# cyfip2, Cytoplasmic FMR1-interacting protein, Danio rerio

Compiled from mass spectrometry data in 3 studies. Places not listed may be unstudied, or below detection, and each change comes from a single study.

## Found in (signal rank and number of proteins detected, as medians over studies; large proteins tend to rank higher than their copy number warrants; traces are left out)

- PAC2 cells [rank 920 of 6400 (1 study)]
- eye [rank 1300 of 2700 (1 study)]
- larval trunk [rank 4300 of 6800 (1 study)]